## Proteome of human HAP1 TADA1-knockout cells re-expressing degradable TADA1-HA-dTAG, vehicle-treated [1-353 of 6355]

HAP1 is a near-haploid human cell line derived from the chronic myeloid leukaemia line KBM-7. TADA1 is a non-enzymatic subunit of the CORE module of SAGA, a transcriptional co-activator complex whose acetyltransferase KAT2A acetylates histones at promoters. In these cells the endogenous TADA1 gene was knocked out and replaced by a TADA1 fused to an HA tag and a dTAG degron, which the compound dTAGV-1 can trigger for rapid proteasomal degradation. Here the cells received only the DMSO vehicle for 24 hours, so the tagged TADA1 was left intact.

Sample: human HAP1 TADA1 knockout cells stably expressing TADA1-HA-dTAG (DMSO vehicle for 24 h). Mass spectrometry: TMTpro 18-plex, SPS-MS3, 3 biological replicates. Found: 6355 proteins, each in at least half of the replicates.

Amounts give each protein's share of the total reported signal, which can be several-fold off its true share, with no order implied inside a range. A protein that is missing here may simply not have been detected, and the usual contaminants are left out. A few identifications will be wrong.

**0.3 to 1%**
AHNAK (Neuroblast differentiation-associated protein AHNAK); DYNC1H1 (Cytoplasmic dynein 1 heavy chain 1); EEF2 (Elongation factor 2); ENO1 (Alpha-enolase); GAPDH (Glyceraldehyde-3-phosphate dehydrogenase); H4C1 (Histone H4); HSPD1 (60 kDa heat shock protein, mitochondrial); NCL (Nucleolin); PKM (Pyruvate kinase PKM); PRKDC (DNA-dependent protein kinase catalytic subunit).

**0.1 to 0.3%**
AARS1 (Alanine--tRNA ligase, cytoplasmic); ACLY (ATP-citrate synthase); AHCY (Adenosylhomocysteinase); ASNS (Asparagine synthetase [glutamine-hydrolyzing]); ATP2A2 (Sarcoplasmic/endoplasmic reticulum calcium ATPase 2); ATP5F1A (ATP synthase F(1) complex subunit alpha, mitochondrial); ATP5F1B (ATP synthase F(1) complex subunit beta, mitochondrial); CAD (Multifunctional protein CAD); CALR (Calreticulin); CCT2 (T-complex protein 1 subunit beta); CCT3 (T-complex protein 1 subunit gamma); CCT4 (T-complex protein 1 subunit delta); CCT5 (T-complex protein 1 subunit epsilon); CCT6A (T-complex protein 1 subunit zeta).
CCT7 (T-complex protein 1 subunit eta); CCT8 (T-complex protein 1 subunit theta); CKAP5 (Cytoskeleton-associated protein 5); CLTC (Clathrin heavy chain 1); DDX1 (ATP-dependent RNA helicase DDX1); DDX21 (Nucleolar RNA helicase 2); DHX9 (ATP-dependent RNA helicase A); DSP (Desmoplakin); EEF1A1/EEF1A1P5 (Elongation factor 1-alpha 1); EEF1G (Elongation factor 1-gamma); EIF3A (Eukaryotic translation initiation factor 3 subunit A); EIF4G1 (Eukaryotic translation initiation factor 4 gamma 1); EPRS1 (Bifunctional glutamate/proline--tRNA ligase); FASN (Fatty acid synthase).
FKBP4 (Peptidyl-prolyl cis-trans isomerase FKBP4); FLNA (Filamin-A); FLNB (Filamin-B); GARS1 (Glycine--tRNA ligase); GART (Trifunctional purine biosynthetic protein adenosine-3); GCN1 (Stalled ribosome sensor GCN1); GPI (Glucose-6-phosphate isomerase); GSTP1 (Glutathione S-transferase P); HDLBP (Vigilin); HNRNPA2B1 (Heterogeneous nuclear ribonucleoproteins A2/B1); HNRNPC (Heterogeneous nuclear ribonucleoproteins C1/C2); HNRNPD (Heterogeneous nuclear ribonucleoprotein D0); HNRNPM (Heterogeneous nuclear ribonucleoprotein M); HNRNPU (Heterogeneous nuclear ribonucleoprotein U).
HSP90AA1 (Heat shock protein HSP 90-alpha); HSP90AB1 (Heat shock protein HSP 90-beta); HSP90B1 (Endoplasmin); HSPA4 (Heat shock 70 kDa protein 4); HSPA5 (Endoplasmic reticulum chaperone BiP); HSPA8 (Heat shock cognate 71 kDa protein); HSPA9 (Stress-70 protein, mitochondrial); HSPE1 (10 kDa heat shock protein, mitochondrial); HSPH1 (Heat shock protein 105 kDa); IPO5 (Importin-5); LDHA (L-lactate dehydrogenase A chain); LDHB (L-lactate dehydrogenase B chain); LMNB1 (Lamin-B1); LRPPRC (Leucine-rich PPR motif-containing protein, mitochondrial).
MAP1B (Microtubule-associated protein 1B); MAP4 (Microtubule-associated protein 4); MDN1 (Midasin); MKI67 (Proliferation marker protein Ki-67); MTHFD1 (C-1-tetrahydrofolate synthase, cytoplasmic); MTREX (Exosome RNA helicase MTR4); MYH10 (Myosin-10); MYH9 (Myosin-9); NASP (Nuclear autoantigenic sperm protein); NPM1 (Nucleophosmin); NUMA1 (Nuclear mitotic apparatus protein 1); P4HB (Protein disulfide-isomerase); PARP1 (Poly [ADP-ribose] polymerase 1); PDCD11 (Protein RRP5 homolog).
PDIA3 (Protein disulfide-isomerase A3); PFN1 (Profilin-1); PGK1 (Phosphoglycerate kinase 1); PLEC (Plectin); PPIA (Peptidyl-prolyl cis-trans isomerase A); PRDX1 (Peroxiredoxin-1); PRPF8 (Pre-mRNA-processing-splicing factor 8); PSMD1 (26S proteasome non-ATPase regulatory subunit 1); RANBP2 (E3 SUMO-protein ligase RanBP2); RPL3 (Large ribosomal subunit protein uL3); RPL4 (Large ribosomal subunit protein uL4); RPS2 (Small ribosomal subunit protein uS5); RPS3 (Small ribosomal subunit protein uS3); RPS3A (Small ribosomal subunit protein eS1).
SERBP1 (SERPINE1 mRNA-binding protein 1); SMC1A (Structural maintenance of chromosomes protein 1A); SMC2 (Structural maintenance of chromosomes protein 2); SNRNP200 (U5 small nuclear ribonucleoprotein 200 kDa helicase); SPTAN1 (Spectrin alpha chain, non-erythrocytic 1); SPTBN1 (Spectrin beta chain, non-erythrocytic 1); STIP1 (Stress-induced-phosphoprotein 1); SUPT16H (FACT complex subunit SPT16); TCOF1 (Treacle protein); TCP1 (T-complex protein 1 subunit alpha); TKT (Transketolase); TLN1 (Talin-1); TOP1 (DNA topoisomerase 1); TOP2A (DNA topoisomerase 2-alpha).
TPI1 (Triosephosphate isomerase); TPR (Nucleoprotein TPR); UBA1 (Ubiquitin-like modifier-activating enzyme 1); VARS1 (Valine--tRNA ligase); VCL (Vinculin); VCP (Transitional endoplasmic reticulum ATPase); XPO1 (Exportin-1); XRCC5 (X-ray repair cross-complementing protein 5); XRCC6 (X-ray repair cross-complementing protein 6); YARS1 (Tyrosine--tRNA ligase, cytoplasmic); YWHAE (14-3-3 protein epsilon).

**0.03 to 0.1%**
ACACA (Acetyl-CoA carboxylase 1); ACIN1 (Apoptotic chromatin condensation inducer in the nucleus); ACO2 (Aconitate hydratase, mitochondrial); ACTG1/ACTB (Actin, cytoplasmic 2); ACTN4 (Alpha-actinin-4); ADAR (Double-stranded RNA-specific adenosine deaminase); AGL (Glycogen debranching enzyme); AKAP12 (A-kinase anchor protein 12); ALDOA (Fructose-bisphosphate aldolase A).
ANXA1 (Annexin A1); ANXA2/ANXA2P2 (Annexin A2); ATIC (Bifunctional purine biosynthesis protein ATIC); ATP1A1 (Sodium/potassium-transporting ATPase subunit alpha-1); ATP5PD (ATP synthase peripheral stalk subunit d, mitochondrial); BAZ1B (Tyrosine-protein kinase BAZ1B); CAND1 (Cullin-associated NEDD8-dissociated protein 1); CANX (Calnexin); CAP1 (Adenylyl cyclase-associated protein 1).
CCAR2 (Cell cycle and apoptosis regulator protein 2); CFL1 (Cofilin-1); CHD4 (Chromodomain-helicase-DNA-binding protein 4); CKB (Creatine kinase B-type); CLUH (Clustered mitochondria protein homolog); CNOT1 (CCR4-NOT transcription complex subunit 1); COPA (Coatomer subunit alpha); COPB1 (Coatomer subunit beta); COPG1 (Coatomer subunit gamma-1).
CS (Citrate synthase, mitochondrial); CSDE1 (Cold shock domain-containing protein E1); CSE1L (Exportin-2); CTNNA1 (Catenin alpha-1); DARS1 (Aspartate--tRNA ligase, cytoplasmic); DDB1 (DNA damage-binding protein 1); DDX17 (Probable ATP-dependent RNA helicase DDX17); DDX18 (ATP-dependent RNA helicase DDX18); DDX3X/DDX3Y (ATP-dependent RNA helicase DDX3X).
DDX46 (Probable ATP-dependent RNA helicase DDX46); DDX5 (Probable ATP-dependent RNA helicase DDX5); DHX15 (ATP-dependent RNA helicase DHX15); DIAPH1 (Protein diaphanous homolog 1); DNAJA2 (DnaJ homolog subfamily A member 2); DNMT1 (DNA (cytosine-5)-methyltransferase 1); DPYSL2 (Dihydropyrimidinase-related protein 2); DPYSL5 (Dihydropyrimidinase-related protein 5); ECPAS (Proteasome adapter and scaffold protein ECM29).
EEA1 (Early endosome antigen 1); EEF1A2 (Elongation factor 1-alpha 2); EFTUD2 (116 kDa U5 small nuclear ribonucleoprotein component); EIF3B (Eukaryotic translation initiation factor 3 subunit B); EIF3C/EIF3CL (Eukaryotic translation initiation factor 3 subunit C); EIF4G2 (Eukaryotic translation initiation factor 4 gamma 2); EIF5B (Eukaryotic translation initiation factor 5B); ETF1 (Eukaryotic peptide chain release factor subunit 1); ETFA (Electron transfer flavoprotein subunit alpha, mitochondrial).
EZR (Ezrin); FANCI (Fanconi anemia group I protein); FH (Fumarate hydratase, mitochondrial); FSCN1 (Fascin); FUBP1 (Far upstream element-binding protein 1); GANAB (Neutral alpha-glucosidase AB); GDI2 (Rab GDP dissociation inhibitor beta); GLOD4 (Glyoxalase domain-containing protein 4); GMPS (GMP synthase [glutamine-hydrolyzing]).
GSPT1/GSPT2 (Eukaryotic peptide chain release factor GTP-binding subunit ERF3A); GTF2I (General transcription factor II-I); HADHA (Trifunctional enzyme subunit alpha, mitochondrial); HCFC1 (Host cell factor 1); HEATR1 (HEAT repeat-containing protein 1); HK2 (Hexokinase-2); HMGB1/HMGB1P1 (High mobility group protein B1); HMGB2 (High mobility group protein B2); HMGCS1 (Hydroxymethylglutaryl-CoA synthase, cytoplasmic).
HNRNPA0 (Heterogeneous nuclear ribonucleoprotein A0); HNRNPK (Heterogeneous nuclear ribonucleoprotein K); HNRNPL (Heterogeneous nuclear ribonucleoprotein L); HNRNPR (Heterogeneous nuclear ribonucleoprotein R); HNRNPUL2 (Heterogeneous nuclear ribonucleoprotein U-like protein 2); HSPA1B/HSPA1A (Heat shock 70 kDa protein 1B); HSPA4L (Heat shock 70 kDa protein 4L); HUWE1 (E3 ubiquitin-protein ligase HUWE1); HYOU1 (Hypoxia up-regulated protein 1).
IARS1 (Isoleucine--tRNA ligase, cytoplasmic); IGF2BP1 (Insulin-like growth factor 2 mRNA-binding protein 1); ILF2 (Interleukin enhancer-binding factor 2); ILF3 (Interleukin enhancer-binding factor 3); IMMT (MICOS complex subunit MIC60); IMPDH2 (Inosine-5'-monophosphate dehydrogenase 2); IPO7 (Importin-7); IQGAP1 (Ras GTPase-activating-like protein IQGAP1); KARS1 (Lysine--tRNA ligase).
KHSRP (Far upstream element-binding protein 2); KIF11 (Kinesin-like protein KIF11); KIF5B (Kinesin-1 heavy chain); KPNA2 (Importin subunit alpha-1); KPNB1 (Importin subunit beta-1); KTN1 (Kinectin); LAP3 (Cytosol aminopeptidase); LARP1 (La-related protein 1); LARS1 (Leucine--tRNA ligase, cytoplasmic).
LMNA (Prelamin-A/C); LMNB2 (Lamin-B2); LONP1 (Lon protease homolog, mitochondrial); LRRC59 (Leucine-rich repeat-containing protein 59); LTA4H (Leukotriene A-4 hydrolase); MARS1 (Methionine--tRNA ligase, cytoplasmic); MATR3 (Matrin-3); MCM2 (DNA replication licensing factor MCM2); MCM3 (DNA replication licensing factor MCM3).
MCM4 (DNA replication licensing factor MCM4); MCM5 (DNA replication licensing factor MCM5); MCM6 (DNA replication licensing factor MCM6); MCM7 (DNA replication licensing factor MCM7); MDC1 (Mediator of DNA damage checkpoint protein 1); MDH1 (Malate dehydrogenase, cytoplasmic); MDH2 (Malate dehydrogenase, mitochondrial); MSH2 (DNA mismatch repair protein Msh2); MSH6 (DNA mismatch repair protein Msh6).
MYBBP1A (Myb-binding protein 1A); NAT10 (RNA cytidine acetyltransferase); NCAPD2 (Condensin complex subunit 1); NNT (NAD(P) transhydrogenase, mitochondrial); NOLC1 (Nucleolar and coiled-body phosphoprotein 1); NONO (Non-POU domain-containing octamer-binding protein); NOP56 (Nucleolar protein 56); NPEPPS (Puromycin-sensitive aminopeptidase); NUDC (Nuclear migration protein nudC).
NUP205 (Nuclear pore complex protein Nup205); NUP210 (Nuclear pore membrane glycoprotein 210); NUP93 (Nuclear pore complex protein Nup93); NUP98 (Nuclear pore complex protein Nup98-Nup96); OLA1 (Obg-like ATPase 1); PA2G4 (Proliferation-associated protein 2G4); PABPC1/PABPC3 (Polyadenylate-binding protein 1); PAICS (Bifunctional phosphoribosylaminoimidazole carboxylase/phosphoribosylaminoimidazole succinocarboxamide synthetase); PCNA (Proliferating cell nuclear antigen).
PDCD6IP (Programmed cell death 6-interacting protein); PDIA4 (Protein disulfide-isomerase A4); PDS5A (Sister chromatid cohesion protein PDS5 homolog A); PFAS (Phosphoribosylformylglycinamidine synthase); PFKP (ATP-dependent 6-phosphofructokinase, platelet type); PGAM1 (Phosphoglycerate mutase 1); PGD (6-phosphogluconate dehydrogenase, decarboxylating); PHB1 (Prohibitin 1); PHB2 (Prohibitin-2).
PHGDH (D-3-phosphoglycerate dehydrogenase); POLR2A (DNA-directed RNA polymerase II subunit RPB1); PPA1 (Inorganic pyrophosphatase); PPIB (Peptidyl-prolyl cis-trans isomerase B); PPP2R1A (Serine/threonine-protein phosphatase 2A 65 kDa regulatory subunit A alpha isoform); PRDX6 (Peroxiredoxin-6); PRMT1 (Protein arginine N-methyltransferase 1); PRPF6 (Pre-mRNA-processing factor 6); PRRC2C (Protein PRRC2C).
PSAT1 (Phosphoserine aminotransferase); PSIP1 (PC4 and SFRS1-interacting protein); PSMC1 (26S proteasome regulatory subunit 4); PSMC3 (26S proteasome regulatory subunit 6A); PSMC5 (26S proteasome regulatory subunit 8); PSMD2 (26S proteasome non-ATPase regulatory subunit 2); PYGL (Glycogen phosphorylase, liver form); RACK1 (Small ribosomal subunit protein RACK1); RAD50 (DNA repair protein RAD50).
RAN (GTP-binding nuclear protein Ran); RARS1 (Arginine--tRNA ligase, cytoplasmic); RCC2 (Protein RCC2); RIF1 (Telomere-associated protein RIF1); RPA1 (Replication protein A 70 kDa DNA-binding subunit); RPL10A (Large ribosomal subunit protein uL1); RPL13 (Large ribosomal subunit protein eL13); RPL13A (Large ribosomal subunit protein uL13); RPL23 (Large ribosomal subunit protein uL14).
RPL23A (Large ribosomal subunit protein uL23); RPL24 (Large ribosomal subunit protein eL24); RPL5 (Large ribosomal subunit protein uL18); RPL6 (Large ribosomal subunit protein eL6); RPL7 (Large ribosomal subunit protein uL30); RPL7A (Large ribosomal subunit protein eL8); RPLP0/RPLP0P6 (Large ribosomal subunit protein uL10); RPN1 (Dolichyl-diphosphooligosaccharide--protein glycosyltransferase subunit 1); RPS10 (Small ribosomal subunit protein eS10).
RPS16 (Small ribosomal subunit protein uS9); RPS19 (Small ribosomal subunit protein eS19); RPS25 (Small ribosomal subunit protein eS25); RPS4X (Small ribosomal subunit protein eS4, X isoform); RPS6 (Small ribosomal subunit protein eS6); RPS7 (Small ribosomal subunit protein eS7); RPS9 (Small ribosomal subunit protein uS4); RPSA/RPSA2 (Small ribosomal subunit protein uS2); RRBP1 (Ribosome-binding protein 1).
RRM1 (Ribonucleoside-diphosphate reductase large subunit); RSL1D1 (Ribosomal L1 domain-containing protein 1); RTCB (RNA-splicing ligase RtcB homolog); RUVBL1 (RuvB-like 1); RUVBL2 (RuvB-like 2); SERPINH1 (Serpin H1); SET/SETSIP (Protein SET); SF3A1 (Splicing factor 3A subunit 1); SF3B1 (Splicing factor 3B subunit 1).
SF3B2 (Splicing factor 3B subunit 2); SF3B3 (Splicing factor 3B subunit 3); SFPQ (Splicing factor, proline- and glutamine-rich); SLC3A2 (Amino acid transporter heavy chain SLC3A2); SMARCA5 (SWI/SNF-related matrix-associated actin-dependent regulator of chromatin subfamily A member 5); SMC3 (Structural maintenance of chromosomes protein 3); SMC4 (Structural maintenance of chromosomes protein 4); SND1 (Staphylococcal nuclease domain-containing protein 1); SON (Protein SON).
SRRT (Serrate RNA effector molecule homolog); SSB (Lupus La protein); SSRP1 (FACT complex subunit SSRP1); STRAP (Serine-threonine kinase receptor-associated protein); SYNCRIP (Heterogeneous nuclear ribonucleoprotein Q); TAGLN2 (Transgelin-2); TALDO1 (Transaldolase); TARS1 (Threonine--tRNA ligase 1, cytoplasmic); TBCD (Tubulin-specific chaperone D).
TFRC (Transferrin receptor protein 1); TOP2B (DNA topoisomerase 2-beta); TRAP1 (Heat shock protein 75 kDa, mitochondrial); TRIM28 (Transcription intermediary factor 1-beta); TUFM (Elongation factor Tu, mitochondrial); UBA2 (SUMO-activating enzyme subunit 2); UBA6 (Ubiquitin-like modifier-activating enzyme 6); UBR4 (E3 ubiquitin-protein ligase UBR4); UBTF (Nucleolar transcription factor 1).
USP14 (Ubiquitin carboxyl-terminal hydrolase 14); USP7 (Ubiquitin carboxyl-terminal hydrolase 7); UTP20 (Small subunit processome component 20 homolog); VDAC1 (Non-selective voltage-gated ion channel VDAC1); VIM (Vimentin); WARS1 (Tryptophan--tRNA ligase, cytoplasmic); XPO5 (Exportin-5); XRN2 (5'-3' exoribonuclease 2); YWHAZ (14-3-3 protein zeta/delta).

The most abundant proteins are housekeeping ones: chaperones (HSPD1, HSP90AA1, HSP90AB1, HSPA8), translation factors (EEF2, EEF1A1) and glycolytic enzymes (ENO1, GAPDH, PKM, TPI1, LDHB). Proliferation-linked proteins such as MKI67 and TOP2A rank high, as expected for a rapidly dividing line. Very large proteins such as AHNAK, PRKDC and DYNC1H1 also sit near the top, which partly reflects how summed peptide intensities favour long proteins.